**DIDO1 (Death-inducer obliterator 1), Homo sapiens (entries 1 to 243 of 731)**

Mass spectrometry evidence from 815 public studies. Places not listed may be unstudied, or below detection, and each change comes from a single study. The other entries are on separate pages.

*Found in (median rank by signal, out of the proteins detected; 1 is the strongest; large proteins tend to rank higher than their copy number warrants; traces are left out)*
NCI-H929 cells — no. 260 of 8500 (1 study)
RC-K8 cells — no. 330 of 7800 (1 study)
SNU-C5 cells (Homo sapiens with Escherichia coli) — no. 370 of 9100 (1 study)
NCI-H1568 cells — no. 340 of 7200 (1 study)
SNU-C5 cells — no. 380 of 8000 (1 study)
OCI-Ly1 cells — no. 380 of 7900 (1 study)
LM2 cells — no. 380 of 7400 (1 study)
cultured breast cell line — no. 370 of 6900 (1 study)
iPSC-derived neural cells — no. 420 of 8300 (1 study)
JJN-3 cells — no. 450 of 8400 (1 study)
BT-20 cells — no. 460 of 8100 (1 study)
K029A cells — no. 430 of 6600 (1 study)
KBM-7 cells — no. 530 of 7500 (1 study)
mammary xenograft tumor (Homo sapiens with Mus musculus) — no. 560 of 8100 (1 study)
KM12L4a cells — no. 480 of 5600 (1 study)
1BR3-hTERT cells — no. 570 of 7400 (1 study)
embryoid bodies — no. 590 of 7200 (1 study)
MDA-MB-435 cells — no. 320 of 2000 (1 study)
MEL202 R625G-DEG cells — no. 640 of 7900 (1 study)
A549 cells (Homo sapiens with Simian adenovirus Y25 with Severe acute respiratory syndrome coronavirus 2) — no. 590 of 6400 (1 study)
fibroblasts (Homo sapiens with Human betaherpesvirus 5) — no. 630 of 6900 (1 study)
fibroblasts (Homo sapiens with Murine respirovirus) — no. 650 of 7300 (1 study)
NALM-6 cells — no. 720 of 8100 (1 study)
HLE-B3 cells — no. 540 of 4600 (1 study)
MDA-MB-231-LM2 cells — no. 650 of 5600 (1 study)
tumor — no. 700 of 6200 (1 study)
iPSC-derived neuronal cells — no. 800 of 7600 (1 study)
cancer cell lines — no. 770 of 6900 (2 studies, 680 to 850)
D283 Med cells — no. 900 of 9600 (1 study)
MCF7 and T47D cells — no. 820 of 7400 (1 study)
embryonic stem cells — no. 820 of 7100 (6 studies, 620 to 3500)
LNCaP AI cells — no. 810 of 6700 (1 study)
HFFF-TERT fibroblasts (Homo sapiens with Human betaherpesvirus 5) — no. 840 of 7000 (2 studies, 590 to 1100)
TEX cells — no. 840 of 6800 (1 study)
CD4+ CAR-T cells — no. 730 of 5100 (1 study)
HaCaT cells (Homo sapiens with Human alphaherpesvirus 1) — no. 800 of 5800 (1 study)
SF188 cells — no. 600 of 2800 (1 study)
Huh7 cells (Homo sapiens with MERS coronavirus) — no. 950 of 6900 (1 study)
ovarian clear cell carcinoma cells — no. 900 of 6100 (1 study)
THP-1 macrophages (Homo sapiens with Vaccinia virus) — no. 1000 of 7200 (1 study)
BT-549 cells — no. 930 of 5900 (4 studies, 270 to 1300)
KM12 cells — no. 920 of 5500 (2 studies, 660 to 1200)
Flp-In T-REx 293 cells — no. 1100 of 8300 (1 study)
NBL-S cells — no. 790 of 3900 (1 study)
LS180 cells — no. 1300 of 11000 (1 study)
prostate tumor orthograft (Homo sapiens with Mus musculus) — no. 700 of 3000 (1 study)
N/TERT-1 keratinocytes — no. 1100 of 6900 (1 study)
OVCAR-8 cells — no. 1000 of 6600 (1 study)
NLF cells — no. 770 of 3600 (1 study)
T47D cells — no. 980 of 5700 (4 studies, 520 to 1700)
Huh7 cells (Homo sapiens with SARS coronavirus) — no. 1100 of 6500 (1 study)
TT cells — no. 1200 of 8100 (1 study)
pelvis bone marrow — no. 990 of 5500 (1 study)
GP2d cells — no. 1100 of 6200 (1 study)
MOLT-4 cells — no. 1000 of 5600 (2 studies, 600 to 1400)
giant cell tumor of bone cells — no. 1200 of 7000 (1 study)
HT-1080 cells — no. 1200 of 8200 (3 studies)
A549-hACE2 cells (Homo sapiens with Severe acute respiratory syndrome coronavirus 2) — no. 1100 of 6700 (1 study)
KYSE-270 cells — no. 1300 of 8300 (1 study)
renal proximal tubular epithelial cells (Homo sapiens with BK polyomavirus) — no. 1200 of 7500 (1 study)
A549-hACE2 cells — no. 1200 of 6700 (1 study)
renal proximal tubular epithelial cells — no. 1300 of 7500 (1 study)
CHP-212 cells — no. 640 of 1900 (1 study)
SCC13 cells — no. 960 of 4400 (1 study)
NB1 cells — no. 1300 of 8300 (2 studies, 240 to 2400)
SK-MEL-28 cells — no. 1500 of 11000 (1 study)
A549 cells (Homo sapiens with Human adenovirus C serotype 5) — no. 1100 of 5600 (1 study)
CD34+ hematopoietic stem/progenitor cells — no. 1300 of 7000 (1 study)
293T cells (Homo sapiens with Severe acute respiratory syndrome coronavirus 2) — no. 1300 of 7600 (1 study)
293T cells — no. 1300 of 7600 (1 study)
HPAC cells — no. 1200 of 6100 (1 study)
bladder cancer cell lines — no. 1100 of 4900 (1 study)
osteosarcoma cells — no. 1300 of 7100 (1 study)
Mast97 cells — no. 1500 of 8700 (1 study)
MAST109 cells — no. 1500 of 8700 (1 study)
NT2-D1 cells — no. 1100 of 4800 (1 study)
SKOV3-IP1 cells — no. 1300 of 6300 (1 study)
bone marrow mesenchymal stem cells — no. 1300 of 7100 (1 study)
TIG-3 cells — no. 1300 of 6700 (1 study)
mesenchymal stem cells — no. 1400 of 6900 (2 studies, 740 to 2000)
SK-BR-3 cells — no. 1200 of 5700 (2 studies, 1100 to 1400)
A375 cells — no. 1300 of 6000 (12 studies, middle half 960 to 2200)
MDA-MB-468 cells — no. 1300 of 6200 (4 studies, 920 to 1400)
1321N1 cells — no. 1700 of 11000 (1 study)
exocrine pancreas parenchyma — no. 1300 of 5900 (1 study)
HK-2 cells (Homo sapiens with Severe acute respiratory syndrome coronavirus 2) — no. 1100 of 4300 (1 study)
urothelial cells — no. 1500 of 7500 (1 study)
glioblastoma cells — no. 1600 of 8700 (2 studies, 570 to 2600)
cervical squamous cell carcinoma cells — no. 1400 of 6300 (1 study)
SU.86.86 cells — no. 1500 of 7900 (1 study)
urothelial cells (Homo sapiens with BK polyomavirus) — no. 1500 of 7500 (1 study)
LM3 cells — no. 1300 of 5300 (1 study)
T-ALL cells — no. 1500 of 7500 (1 study)
COR-L24 cells — no. 1600 of 8500 (1 study)
HEK293T cells (Homo sapiens with Severe acute respiratory syndrome coronavirus 2) — no. 1300 of 5200 (1 study)
foreskin fibroblasts — no. 1500 of 7200 (1 study)
skull bone marrow — no. 1200 of 4300 (1 study)
BT-474 cells — no. 1400 of 5800 (4 studies, 410 to 2500)
patient-derived tumoroids — no. 1400 of 6600 (1 study)
gastric cancer cell lines — no. 1500 of 7500 (1 study)
Calu-3 cells (Homo sapiens with Severe acute respiratory syndrome coronavirus 2) — no. 1600 of 7400 (4 studies, 570 to 2400)
SUM159PT cells — no. 1400 of 6000 (4 studies, 570 to 2700)
iPSC-derived cardioids — no. 1200 of 4600 (1 study)
SNU-423 cells — no. 1500 of 6600 (1 study)
pancreatic neuroendocrine neoplasm — no. 1500 of 7000 (1 study)
U251 cells — no. 1500 of 6600 (2 studies)
HaCaT cells — no. 1400 of 5800 (5 studies, 800 to 2600)
Calu-3 cells — no. 1600 of 7400 (2 studies, 780 to 2400)
HCT-15 cells — no. 1400 of 5900 (2 studies, 1000 to 1800)
CD4+CCR6+ T cells — no. 1300 of 5000 (1 study)
OCI cells — no. 1000 of 2900 (1 study)
VCaP cells — no. 1500 of 6300 (2 studies, 830 to 2100)
NCI-H660 cells — no. 1800 of 9500 (1 study)
Caco-2 cells (Homo sapiens with Severe acute respiratory syndrome coronavirus 2) — no. 1300 of 5100 (4 studies, 1200 to 3100)
vertebra bone marrow — no. 1400 of 5400 (1 study)
peripheral blood mononuclear cells — no. 1500 of 6100 (4 studies, 1200 to 4600)
HCCLM3 cells — no. 1400 of 5800 (1 study)
Huh7 cells (Homo sapiens with Severe acute respiratory syndrome coronavirus 2) — no. 1500 of 5900 (2 studies, 1200 to 1700)
OPM-2 cells — no. 1700 of 8100 (1 study)
kidney tubular epithelial cells — no. 1800 of 9200 (1 study)
brain organoids (Homo sapiens with Oropouche virus) — no. 1400 of 5200 (1 study)
U2OS cells — no. 1600 of 6500 (14 studies, middle half 1400 to 2200)
HFFF2 cells (Homo sapiens with Human betaherpesvirus 5) — no. 1600 of 6800 (1 study)
spleen — no. 1100 of 3200 (1 study)
THP-1 macrophages — no. 1500 of 5500 (5 studies, 490 to 3000)
KCNR cells — no. 1800 of 8700 (1 study)
osteoblasts — no. 1700 of 7100 (1 study)
A-498 cells — no. 1700 of 7400 (1 study)
U-87 MG cells — no. 1800 of 7900 (2 studies, 1600 to 2000)
fibroblasts (Homo sapiens with human cytomegalovirus) — no. 1600 of 6600 (1 study)
A549 cells (Homo sapiens with Severe acute respiratory syndrome coronavirus 2) — no. 1600 of 6000 (2 studies, 1500 to 1600)
EBC-1 cells — no. 1700 of 7100 (1 study)
HFFF2 cells — no. 1700 of 6700 (1 study)
Hep3B2.1-7 cells — no. 1700 of 6600 (1 study)
low-grade serous ovarian cancer cells — no. 1200 of 3400 (1 study)
OCI-AML5 cells — no. 1600 of 5900 (1 study)
Ishikawa cells — no. 1500 of 5400 (2 studies, 730 to 2300)
NB4 cells — no. 1600 of 6000 (1 study)
U1 cells (Homo sapiens with Human immunodeficiency virus 1) — no. 1700 of 6400 (1 study)
OMM2.3 cells — no. 1200 of 3300 (1 study)
neural stem cells — no. 1900 of 8400 (2 studies, 1600 to 2200)
induced pluripotent stem cells — no. 1800 of 7300 (17 studies, middle half 1500 to 2300)
Ewing sarcoma xenograft tumors (Homo sapiens with Mus musculus) — no. 1600 of 5600 (1 study)
EOL-1 cells — no. 1600 of 5900 (1 study)
head and neck squamous cell carcinoma tumor — no. 2000 of 9200 (1 study)
Panc 10.05 cells — no. 1600 of 5500 (1 study)
PL-21 cells — no. 1600 of 5700 (1 study)
A549 cells (Homo sapiens with Influenza B virus) — no. 1500 of 5300 (1 study)
MD55A3 cells — no. 1900 of 7700 (1 study)
PSN1 cells — no. 2000 of 8900 (1 study)
SK-N-BE(2) cells (Homo sapiens with Human alphaherpesvirus 3) — no. 1600 of 5600 (1 study)
CD4+ T cells — no. 1900 of 7700 (2 studies, 1800 to 2000)
U937 cells — no. 1600 of 5400 (6 studies, 900 to 1900)
Huh7 cells — no. 1800 of 7400 (9 studies, middle half 1400 to 2800)
cultured cancer cells — no. 2000 of 8300 (1 study)
induced neurons — no. 1800 of 6700 (4 studies, 98 to 3500)
RPMI-8226 cells — no. 1700 of 6200 (2 studies, 1300 to 2100)
KMS-34 cells — no. 1500 of 4700 (1 study)
MOLM-13 cells — no. 1700 of 5800 (3 studies, 1400 to 3100)
SW480 and SW620 cells — no. 1300 of 3700 (1 study)
pancreatic stroma — no. 1600 of 5300 (1 study)
IGROV1 cells — no. 1600 of 5200 (1 study)
peripheral blood AML blasts — no. 1700 of 5500 (1 study)
NT2 cells — no. 1700 of 6100 (2 studies, 1300 to 2200)
medulloblastoma — no. 2000 of 7700 (2 studies, 1600 to 2300)
MCF-7 cells — no. 1700 of 5900 (23 studies, middle half 1100 to 2700)
22Rv1 cells — no. 1700 of 5600 (6 studies, 840 to 2700)
naive pluripotent stem cells — no. 1500 of 4300 (1 study)
KG-1a cells — no. 1700 of 6000 (1 study)
HFFF-TERT fibroblasts — no. 1900 of 6900 (2 studies, 850 to 2900)
BeWo b30 cells — no. 1400 of 4000 (1 study)
peripheral blood leukemia cells — no. 1700 of 5600 (3 studies, 1600 to 2100)
MM6 cells — no. 1700 of 5900 (1 study)
dermal microvascular endothelial cells — no. 1900 of 6700 (2 studies, 1400 to 2300)
lentoid bodies — no. 2100 of 8700 (1 study)
DKFZ-BT66 cells — no. 1700 of 5700 (1 study)
RS4;11 cells — no. 1700 of 5800 (1 study)
LNCaP cells — no. 1800 of 6000 (7 studies, 900 to 3200)
SIG-M5 cells — no. 1800 of 5800 (1 study)
HFFF-TERT fibroblasts (Homo sapiens with Vaccinia virus) — no. 1900 of 6900 (2 studies, 900 to 3000)
SW620 cells — no. 1900 of 6500 (5 studies, 880 to 2400)
GAMG cells — no. 1900 of 7000 (2 studies, 1600 to 2200)
testis — no. 1800 of 5700 (1 study)
CD8+ CAR-T cells — no. 1900 of 6400 (1 study)
AsPC-1 cells — no. 1700 of 5300 (2 studies, 1500 to 2000)
OECM-1 cells — no. 1900 of 6700 (1 study)
prostate cancer cells — no. 2000 of 7100 (3 studies, 1200 to 2900)
mammary epithelial and breast cancer cell lines — no. 1500 of 4300 (1 study)
Flp-In 293 cells — no. 2100 of 7700 (1 study)
Mono-Mac-6 cells — no. 1800 of 6000 (1 study)
AML blasts — no. 1800 of 5800 (2 studies, 1800 to 1900)
SiHa cells (Homo sapiens with Human papillomavirus type 16) — no. 1500 of 3900 (1 study)
SH-SY5Y cells — no. 2100 of 7500 (13 studies, middle half 1200 to 2600)
VM-Cub-1 cells — no. 1200 of 2400 (1 study)
SKM-1 cells — no. 1900 of 6000 (1 study)
CHME3 cells — no. 1500 of 3800 (1 study)
soleus muscle — no. 1600 of 4700 (2 studies, 1100 to 2200)
PLB-985 cells — no. 1800 of 5900 (1 study)
MM.1S cells — no. 1800 of 5900 (7 studies, 660 to 4100)
MDA-MB-231 cells — no. 1800 of 5700 (22 studies, middle half 1100 to 2600)
MelJuSo cells — no. 1700 of 5000 (2 studies, 1100 to 2300)
Merkel cell carcinoma xenograft tumor (Homo sapiens with Mus musculus) — no. 2500 of 11000 (1 study)
bone marrow plasma cells — no. 1700 of 4900 (2 studies, 730 to 2700)
WM239A cells — no. 2100 of 7200 (1 study)
HMC3 cells — no. 2200 of 8100 (2 studies)
SEM cells — no. 2200 of 8100 (1 study)
trophectoderm-like cells — no. 2300 of 8600 (1 study)
pericytes (Homo sapiens with Severe acute respiratory syndrome coronavirus 2) — no. 2000 of 6500 (1 study)
OE33 cells — no. 1800 of 5500 (1 study)
SD-1 cells — no. 1900 of 5700 (1 study)
RKO cells — no. 1900 of 5900 (7 studies, 920 to 2500)
fibroblasts — no. 2000 of 6800 (5 studies, 670 to 3000)
SCaBER cells — no. 1800 of 5400 (1 study)
HSMM-C3 cells — no. 1600 of 4100 (1 study)
naive T cells — no. 1800 of 5400 (1 study)
THP-1 cells — no. 1900 of 5900 (13 studies, middle half 1200 to 2000)
RH36 cells — no. 1600 of 4300 (1 study)
KG-1 cells — no. 2000 of 6000 (1 study)
T-REx-293 cells — no. 2100 of 7100 (2 studies, 1700 to 2600)
ME-1 cells — no. 1900 of 5800 (1 study)
Patu-T cells — no. 1300 of 2800 (1 study)
A549 cells — no. 2000 of 6500 (22 studies, middle half 1000 to 3000)
luminal progenitor cells — no. 1900 of 5800 (1 study)
T24 cells — no. 1900 of 5700 (3 studies, 880 to 2900)
monocytes — no. 1600 of 3900 (1 study)
neural progenitor cells — no. 2200 of 7300 (3 studies, 1600 to 2800)
RD cells — no. 2200 of 7700 (2 studies, 1400 to 3100)
HT-29 cells — no. 2200 of 7500 (5 studies, 300 to 2300)
memory T cells — no. 1900 of 5500 (1 study)
medulloblastoma tumor — no. 2300 of 8300 (1 study)
A549 cells (Homo sapiens with Influenza A virus) — no. 2200 of 7100 (4 studies, 700 to 2900)
SW1990 cells — no. 2200 of 7000 (1 study)
HEK293 cells — no. 2100 of 6500 (40 studies, middle half 1600 to 2900)
A673 cells — no. 2000 of 5900 (2 studies, 1900 to 2000)
acute myeloid leukemia cells — no. 1700 of 4300 (1 study)
NCI-H838 cells — no. 1500 of 3100 (1 study)
Hs 578T cells — no. 2000 of 5600 (2 studies, 1400 to 2500)
pericytes (Homo sapiens with Human immunodeficiency virus 1 with Severe acute respiratory syndrome coronavirus 2) — no. 2100 of 6500 (1 study)
SW480 cells — no. 2200 of 6900 (7 studies, 840 to 4400)
regulatory T cells — no. 1500 of 3100 (1 study)
ARPE-19 cells — no. 2100 of 6600 (2 studies, 930 to 3300)
MNT-1 cells — no. 2000 of 5800 (2 studies, 1200 to 2800)
colorectal cancer organoids — no. 2100 of 6300 (2 studies, 730 to 3400)